# von Willebrand factor (Vwf) in Rattus norvegicus

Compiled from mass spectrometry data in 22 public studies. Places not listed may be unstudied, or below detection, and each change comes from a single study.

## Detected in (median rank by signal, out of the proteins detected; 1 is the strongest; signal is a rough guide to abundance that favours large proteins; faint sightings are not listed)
- blood: #48 of 1400 (1 study)
- cerebrospinal fluid: #260 of 990 (1 study)
- lung: #720 of 5100 (3 studies, 640 to 1700)
- blood plasma: #280 of 670 (2 studies, 140 to 420)
- heart left ventricle: #910 of 3100 (2 studies, 500 to 1300)
- spleen: #1200 of 2600 (1 study)
- glomerulus: #1800 of 6200 (1 study)
- left atrium: #2300 of 5600 (1 study)
- skeletal muscle: #1900 of 3400 (1 study)
- right atrium: #2700 of 5700 (1 study)
- heart: #2700 of 5500 (4 studies, 910 to 2900)
- kidney: #3400 of 7300 (3 studies, 710 to 3900)
- right ventricle: #3000 of 5300 (1 study)
- spinal cord: #3500 of 6700 (2 studies, 3200 to 3900)
- hippocampus: #5200 of 8500 (2 studies, 5000 to 5300)

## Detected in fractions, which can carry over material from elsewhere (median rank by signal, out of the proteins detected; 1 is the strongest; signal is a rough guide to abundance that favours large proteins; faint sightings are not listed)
- NCI-H358 cells in decellularized lung scaffold, extracellular matrix extract (Homo sapiens with Rattus norvegicus): #570 of 3000 (1 study)

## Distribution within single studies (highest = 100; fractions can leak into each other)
- left atrium 100, right atrium 71, right ventricle 54, left ventricle 18
- lung 100, spleen 34, heart 11, brain 2, down to kidney 2
- lung 100, skeletal muscle 26, testis 15, kidney 9

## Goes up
- left ventricular myocardium of adult male Sprague-Dawley rats; 4 h after 13.5 min ischemia-reperfusion vs early time point, without preconditioning: 1.8x (n=8)
- neonatal rat ventricular myocytes in culture; Tbx18 transduction vs GFP transduction: 1.4x (n=5)
- spinal cord of adult Sprague-Dawley rats; cryoapplication spinal cord injury site vs intact (15 h): 1.8x (n=2)

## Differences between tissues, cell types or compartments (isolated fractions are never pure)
- femoral bone tissue of rats; defect callus with scaffold vs contralateral bone, diabetic rats, 21 days: 1.8x lower (n=4)
- Rattus norvegicus; kidney vs lung: 52x lower (n=8, technical repeats)
- heart tissue of rats; left atrium vs left ventricle: 5.6x higher (n=3)
- Rattus norvegicus; lung vs kidney: 10x higher (n=4)
- Rattus norvegicus; leg muscle vs kidney: 3.2x higher (n=4)